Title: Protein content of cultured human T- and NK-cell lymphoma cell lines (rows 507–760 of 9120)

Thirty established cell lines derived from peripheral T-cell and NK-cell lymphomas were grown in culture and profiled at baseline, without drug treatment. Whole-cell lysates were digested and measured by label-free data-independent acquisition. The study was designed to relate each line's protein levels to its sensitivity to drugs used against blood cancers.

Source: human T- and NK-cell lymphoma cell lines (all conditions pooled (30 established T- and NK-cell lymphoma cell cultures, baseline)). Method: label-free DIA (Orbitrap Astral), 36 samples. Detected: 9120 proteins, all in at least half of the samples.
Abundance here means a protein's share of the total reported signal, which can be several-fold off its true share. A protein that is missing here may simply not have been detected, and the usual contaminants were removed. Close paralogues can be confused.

Gene	Protein	Amount (%)	Detected in
RAC2	Ras-related C3 botulinum toxin substrate 2	0.037	36/36
NANS	N-acetylneuraminate-9-phosphate synthase	0.037	36/36
PSMD11	26S proteasome non-ATPase regulatory subunit 11	0.037	36/36
DEK	Protein DEK	0.037	36/36
RPL35	Large ribosomal subunit protein uL29	0.037	36/36
SEPTIN2	Septin-2	0.037	36/36
RAP1B	Ras-related protein Rap-1b	0.036	36/36
TPP2	Tripeptidyl-peptidase 2	0.036	36/36
HNRNPDL	Heterogeneous nuclear ribonucleoprotein D-like	0.036	36/36
PSMD14	26S proteasome non-ATPase regulatory subunit 14	0.036	36/36
STAT1	Signal transducer and activator of transcription 1-alpha/beta	0.036	36/36
RAB7A	Ras-related protein Rab-7a	0.036	36/36
NEDD8	Ubiquitin-like protein NEDD8	0.036	36/36
ADSL	Adenylosuccinate lyase	0.036	36/36
CTPS1	CTP synthase 1	0.036	36/36
DYNC1H1	Cytoplasmic dynein 1 heavy chain 1	0.036	36/36
TLN1	Talin-1	0.036	36/36
DCTPP1	dCTP pyrophosphatase 1	0.036	36/36
GSPT1	Eukaryotic peptide chain release factor GTP-binding subunit ERF3A	0.036	36/36
GARS1	Glycine--tRNA ligase	0.036	36/36
LONP1	Lon protease homolog, mitochondrial	0.036	36/36
GMFG	Glia maturation factor gamma	0.036	36/36
TRIR	Telomerase RNA component interacting RNase	0.036	36/36
ABCF1	ATP-binding cassette sub-family F member 1	0.036	36/36
PNPT1	Polyribonucleotide nucleotidyltransferase 1, mitochondrial	0.036	36/36
LARP1	La-related protein 1	0.036	36/36
UBE2K	Ubiquitin-conjugating enzyme E2 K	0.035	36/36
ECH1	Delta(3,5)-Delta(2,4)-dienoyl-CoA isomerase, mitochondrial	0.035	36/36
API5	Apoptosis inhibitor 5	0.035	36/36
RRM1	Ribonucleoside-diphosphate reductase large subunit	0.035	36/36
RAC3	Ras-related C3 botulinum toxin substrate 3	0.035	36/36
ME2	NAD-dependent malic enzyme, mitochondrial	0.035	36/36
GLOD4	Glyoxalase domain-containing protein 4	0.035	36/36
PAK2	Serine/threonine-protein kinase PAK 2	0.035	36/36
BZW2	eIF5-mimic protein 1	0.035	36/36
PPM1G	Protein phosphatase 1G	0.035	36/36
LMNA	Prelamin-A/C	0.035	36/36
FBL	rRNA 2'-O-methyltransferase fibrillarin	0.035	36/36
G6PD	Glucose-6-phosphate 1-dehydrogenase	0.035	36/36
PDHB	Pyruvate dehydrogenase E1 component subunit beta, mitochondrial	0.035	36/36
PI4KA	Phosphatidylinositol 4-kinase alpha	0.035	36/36
LAP3	Cytosol aminopeptidase	0.034	36/36
RPL36A	Large ribosomal subunit protein eL42	0.034	36/36
CALU	Calumenin	0.034	36/36
CASP3	Caspase-3	0.034	36/36
TUBA3C/TUBA3D	Tubulin alpha-3C chain	0.034	36/36
PFDN2	Prefoldin subunit 2	0.034	36/36
HNRNPAB	Heterogeneous nuclear ribonucleoprotein A/B	0.034	36/36
BZW1	eIF5-mimic protein 2	0.034	36/36
TNPO1	Transportin-1	0.034	36/36
CMPK1	UMP-CMP kinase	0.034	36/36
ACSL4	Long-chain-fatty-acid--CoA ligase 4	0.034	36/36
U2AF1	Splicing factor U2AF 35 kDa subunit	0.034	36/36
VPS35	Vacuolar protein sorting-associated protein 35	0.034	36/36
CPSF6	Cleavage and polyadenylation specificity factor subunit 6	0.034	36/36
CNN2	Calponin-2	0.034	36/36
ABRACL	Costars family protein ABRACL	0.034	36/36
ABCE1	ATP-binding cassette sub-family E member 1	0.034	36/36
HYOU1	Hypoxia up-regulated protein 1	0.034	36/36
CCDC12	Coiled-coil domain-containing protein 12	0.033	36/36
TXNDC5	Thioredoxin domain-containing protein 5	0.033	36/36
PDCD5	Programmed cell death protein 5	0.033	36/36
EFHD2	EF-hand domain-containing protein D2	0.033	36/36
TYMS	Thymidylate synthase	0.033	36/36
SF3A3	Splicing factor 3A subunit 3	0.033	36/36
AKR1B1	Aldo-keto reductase family 1 member B1	0.033	36/36
TMEM109	Voltage-gated monoatomic cation channel TMEM109	0.033	36/36
IQGAP1	Ras GTPase-activating-like protein IQGAP1	0.033	36/36
PRPS1	Ribose-phosphate pyrophosphokinase 1	0.033	36/36
CSK	Tyrosine-protein kinase CSK	0.033	36/36
PRPF40A	Pre-mRNA-processing factor 40 homolog A	0.033	36/36
PAFAH1B2	Platelet-activating factor acetylhydrolase IB subunit alpha2	0.033	36/36
EIF4A3	Eukaryotic initiation factor 4A-III	0.033	36/36
ERH	Enhancer of rudimentary homolog	0.033	36/36
ALDH18A1	Delta-1-pyrroline-5-carboxylate synthase	0.033	36/36
GRSF1	G-rich sequence factor 1	0.033	36/36
PPID	Peptidyl-prolyl cis-trans isomerase D	0.033	36/36
IARS1	Isoleucine--tRNA ligase, cytoplasmic	0.033	36/36
NSFL1C	NSFL1 cofactor p47	0.033	36/36
TOP1	DNA topoisomerase 1	0.033	36/36
IPO7	Importin-7	0.033	36/36
COPB2	Coatomer subunit beta'	0.033	36/36
NOP2	28S rRNA (cytosine(4447)-C(5))-methyltransferase	0.033	36/36
LARS1	Leucine--tRNA ligase, cytoplasmic	0.033	36/36
ACOT7	Cytosolic acyl coenzyme A thioester hydrolase	0.033	36/36
EIF4H	Eukaryotic translation initiation factor 4H	0.033	36/36
FSCN1	Fascin	0.033	36/36
TUBB6	Tubulin beta-6 chain	0.032	36/36
BUB3	Mitotic checkpoint protein BUB3	0.032	36/36
CNPY2	Protein canopy homolog 2	0.032	36/36
BCLAF1	Bcl-2-associated transcription factor 1	0.032	36/36
CSNK2A1	Casein kinase II subunit alpha	0.032	36/36
SGTA	Small glutamine-rich tetratricopeptide repeat-containing protein alpha	0.032	36/36
RPS24	Small ribosomal subunit protein eS24	0.032	36/36
ELOB	Elongin-B	0.032	36/36
RBM39	RNA-binding protein 39	0.032	36/36
CC2D2A	Coiled-coil and C2 domain-containing protein 2A	0.032	27/36
PSMB6	Proteasome subunit beta type-6	0.032	36/36
EIF6	Eukaryotic translation initiation factor 6	0.032	36/36
ABCF2	ATP-binding cassette sub-family F member 2	0.032	36/36
PDAP1	28 kDa heat- and acid-stable phosphoprotein	0.032	36/36
SEPTIN6	Septin-6	0.031	36/36
APEH	Acylamino-acid-releasing enzyme	0.031	36/36
TCEA1	Transcription elongation factor A protein 1	0.031	36/36
PSMB7	Proteasome subunit beta type-7	0.031	36/36
EIF3M	Eukaryotic translation initiation factor 3 subunit M	0.031	36/36
PSMB2	Proteasome subunit beta type-2	0.031	36/36
UFM1	Ubiquitin-fold modifier 1	0.031	36/36
HARS1	Histidine--tRNA ligase, cytoplasmic	0.031	36/36
DECR1	2,4-dienoyl-CoA reductase [(3E)-enoyl-CoA-producing], mitochondrial	0.031	36/36
H2AZ1/H2AZ2	Histone H2A.Z	0.031	36/36
ECHS1	Enoyl-CoA hydratase, mitochondrial	0.031	36/36
FEN1	Flap endonuclease 1	0.031	36/36
ATXN2L	Ataxin-2-like protein	0.031	36/36
CEP290	Centrosomal protein of 290 kDa	0.031	36/36
SH3BGRL	Adapter SH3BGRL	0.031	36/36
ACTR1B	Beta-centractin	0.031	36/36
GFM1	Elongation factor G, mitochondrial	0.031	36/36
SRP68	Signal recognition particle subunit SRP68	0.031	36/36
MOB1B	MOB kinase activator 1B	0.031	36/36
SNRPB2	U2 small nuclear ribonucleoprotein B''	0.031	36/36
EIF4E	Eukaryotic translation initiation factor 4E	0.031	36/36
PSMB3	Proteasome subunit beta type-3	0.03	36/36
HCLS1	Hematopoietic lineage cell-specific protein	0.03	36/36
HP1BP3	Heterochromatin protein 1-binding protein 3	0.03	36/36
MAT2B	Methionine adenosyltransferase 2 subunit beta	0.03	36/36
PSMA3	Proteasome subunit alpha type-3	0.03	36/36
SCP2	Sterol carrier protein 2	0.03	36/36
DNAJC9	DnaJ homolog subfamily C member 9	0.03	36/36
NMT1	Glycylpeptide N-tetradecanoyltransferase 1	0.03	36/36
GOT1	Aspartate aminotransferase, cytoplasmic	0.03	36/36
ACOT13	Acyl-coenzyme A thioesterase 13	0.03	36/36
IFI16	Gamma-interferon-inducible protein 16	0.03	36/36
EIF4B	Eukaryotic translation initiation factor 4B	0.03	36/36
USP5	Ubiquitin carboxyl-terminal hydrolase 5	0.03	36/36
RRM2	Ribonucleoside-diphosphate reductase subunit M2	0.03	36/36
CNBP	CCHC-type zinc finger nucleic acid binding protein	0.03	36/36
H2BC20P/H2BC19P	Putative histone H2B type 2-C	0.03	36/36
SMS	Spermine synthase	0.03	36/36
NAP1L1	Nucleosome assembly protein 1-like 1	0.03	36/36
CTSC	Dipeptidyl peptidase 1	0.029	36/36
PABPN1	Polyadenylate-binding protein 2	0.029	36/36
ENSA	Alpha-endosulfine	0.029	36/36
OXCT1	Succinyl-CoA:3-ketoacid coenzyme A transferase 1, mitochondrial	0.029	36/36
HPRT1	Hypoxanthine-guanine phosphoribosyltransferase	0.029	36/36
DPYSL2	Dihydropyrimidinase-related protein 2	0.029	36/36
ERO1A	ERO1-like protein alpha	0.029	36/36
TMX1	Thioredoxin-related transmembrane protein 1	0.029	36/36
HMGCS1	Hydroxymethylglutaryl-CoA synthase, cytoplasmic	0.029	36/36
OGDH	2-oxoglutarate dehydrogenase complex component E1	0.029	36/36
TWF2	Twinfilin-2	0.029	36/36
PMPCB	Mitochondrial-processing peptidase subunit beta	0.029	36/36
FARSA	Phenylalanine--tRNA ligase alpha subunit	0.029	36/36
ANP32E	Acidic leucine-rich nuclear phosphoprotein 32 family member E	0.029	36/36
MTHFD1L	Monofunctional C1-tetrahydrofolate synthase, mitochondrial	0.029	36/36
CTNNBL1	Beta-catenin-like protein 1	0.029	36/36
AP2B1	AP-2 complex subunit beta	0.029	36/36
ANXA2P2	Putative annexin A2-like protein	0.029	36/36
AIMP1	Aminoacyl tRNA synthase complex-interacting multifunctional protein 1	0.029	36/36
HNRNPL	Heterogeneous nuclear ribonucleoprotein L	0.029	36/36
ABHD14B	Putative protein-lysine deacylase ABHD14B	0.029	36/36
GCN1	Stalled ribosome sensor GCN1	0.029	36/36
STAT5A	Signal transducer and activator of transcription 5A	0.029	36/36
RPA3	Replication protein A 14 kDa subunit	0.029	36/36
UCHL5	Ubiquitin carboxyl-terminal hydrolase isozyme L5	0.029	36/36
IRF4	Interferon regulatory factor 4	0.029	36/36
IMPA1	Inositol monophosphatase 1	0.028	36/36
PFAS	Phosphoribosylformylglycinamidine synthase	0.028	36/36
SRP14	Signal recognition particle 14 kDa protein	0.028	36/36
EIF5B	Eukaryotic translation initiation factor 5B	0.028	36/36
REEP5	Receptor expression-enhancing protein 5	0.028	36/36
FERMT3	Fermitin family homolog 3	0.028	36/36
THRAP3	Thyroid hormone receptor-associated protein 3	0.028	36/36
EIF3L	Eukaryotic translation initiation factor 3 subunit L	0.028	36/36
LMAN2	Vesicular integral-membrane protein VIP36	0.028	36/36
EIF3H	Eukaryotic translation initiation factor 3 subunit H	0.028	36/36
CDV3	Protein CDV3 homolog	0.028	36/36
PSMD1	26S proteasome non-ATPase regulatory subunit 1	0.028	36/36
PFDN5	Prefoldin subunit 5	0.028	36/36
SUCLA2	Succinate--CoA ligase [ADP-forming] subunit beta, mitochondrial	0.028	36/36
TSN	Translin	0.028	36/36
HK2	Hexokinase-2	0.028	36/36
OXSR1	Serine/threonine-protein kinase OSR1	0.028	36/36
LUC7L	Putative RNA-binding protein Luc7-like 1	0.028	36/36
PPA2	Inorganic pyrophosphatase 2, mitochondrial	0.028	36/36
ZRANB2	Zinc finger Ran-binding domain-containing protein 2	0.028	36/36
SFPQ	Splicing factor, proline- and glutamine-rich	0.028	36/36
PCNP	PEST proteolytic signal-containing nuclear protein	0.028	36/36
LTA4H	Leukotriene A-4 hydrolase	0.028	36/36
MIX23	Protein MIX23	0.028	36/36
CUL7	Cullin-7	0.028	36/36
XPO1	Exportin-1	0.028	36/36
SF3A1	Splicing factor 3A subunit 1	0.028	36/36
S100A6	Protein S100-A6	0.027	36/36
HMGN1	Non-histone chromosomal protein HMG-14	0.027	36/36
PITPNB	Phosphatidylinositol transfer protein beta isoform	0.027	36/36
RECQL	ATP-dependent DNA helicase Q1	0.027	36/36
TPD52L2	Tumor protein D54	0.027	36/36
CAPNS1	Calpain small subunit 1	0.027	36/36
NSUN2	RNA cytosine C(5)-methyltransferase NSUN2	0.027	36/36
RBMX	RNA-binding motif protein, X chromosome	0.027	36/36
AP1B1	AP-1 complex subunit beta-1	0.027	36/36
DNM2	Dynamin-2	0.027	36/36
DDX6	Probable ATP-dependent RNA helicase DDX6	0.027	36/36
ARPC3	Actin-related protein 2/3 complex subunit 3	0.027	36/36
PFKL	ATP-dependent 6-phosphofructokinase, liver type	0.027	36/36
FKBP5	Peptidyl-prolyl cis-trans isomerase FKBP5	0.027	36/36
SNU13	NHP2-like protein 1	0.027	36/36
VPS4B	Vacuolar protein sorting-associated protein 4B	0.027	36/36
PPIF	Peptidyl-prolyl cis-trans isomerase F, mitochondrial	0.027	36/36
CDK1	Cyclin-dependent kinase 1	0.027	36/36
STK24	Serine/threonine-protein kinase 24	0.027	36/36
KIF5B	Kinesin-1 heavy chain	0.027	36/36
PPIH	Peptidyl-prolyl cis-trans isomerase H	0.026	36/36
DHX15	ATP-dependent RNA helicase DHX15	0.026	36/36
NOLC1	Nucleolar and coiled-body phosphoprotein 1	0.026	36/36
NAXE	NAD(P)H-hydrate epimerase	0.026	36/36
GNL3	Guanine nucleotide-binding protein-like 3	0.026	36/36
CPNE1	Copine-1	0.026	36/36
ZYX	Zyxin	0.026	36/36
DNM1L	Dynamin-1-like protein	0.026	36/36
CTBP1	C-terminal-binding protein 1	0.026	36/36
CLUH	Clustered mitochondria protein homolog	0.026	36/36
AHNAK	Neuroblast differentiation-associated protein AHNAK	0.026	36/36
SSBP1	Single-stranded DNA-binding protein, mitochondrial	0.026	36/36
SRSF11	Serine/arginine-rich splicing factor 11	0.026	36/36
SF3A2	Splicing factor 3A subunit 2	0.026	36/36
SMC4	Structural maintenance of chromosomes protein 4	0.026	36/36
QARS1	Glutamine--tRNA ligase	0.026	36/36
ELMO2	Engulfment and cell motility protein 2	0.026	36/36
AIFM1	Apoptosis-inducing factor 1, mitochondrial	0.026	36/36
DNAJA2	DnaJ homolog subfamily A member 2	0.026	36/36
SUCLG1	Succinate--CoA ligase [ADP/GDP-forming] subunit alpha, mitochondrial	0.026	36/36
MAPK15	Mitogen-activated protein kinase 15	0.026	36/36
ISOC1	Isochorismatase domain-containing protein 1	0.026	36/36
PSMC2	26S proteasome regulatory subunit 7	0.026	36/36
CSRP1	Cysteine and glycine-rich protein 1	0.026	36/36
CLTB	Clathrin light chain B	0.025	36/36
MESD	LRP chaperone MESD	0.025	36/36
GRK3	G protein-coupled receptor kinase 3	0.025	36/36
PUF60	Poly(U)-binding-splicing factor PUF60	0.025	36/36
PSMD6	26S proteasome non-ATPase regulatory subunit 6	0.025	36/36
HSDL2	Hydroxysteroid dehydrogenase-like protein 2	0.025	36/36
ARPC5L	Actin-related protein 2/3 complex subunit 5-like protein	0.025	36/36
EIF1AX	Eukaryotic translation initiation factor 1A, X-chromosomal	0.025	36/36
COPB1	Coatomer subunit beta	0.025	36/36
LPXN	Leupaxin	0.025	36/36
CIAPIN1	Anamorsin	0.025	36/36
SAR1A	Small COPII coat GTPase SAR1A	0.025	36/36
PFKP	ATP-dependent 6-phosphofructokinase, platelet type	0.025	36/36
UPF1	Regulator of nonsense transcripts 1	0.025	36/36
PSMD4	26S proteasome non-ATPase regulatory subunit 4	0.025	36/36
KPNA3	Importin subunit alpha-4	0.025	36/36
PLEC	Plectin	0.025	36/36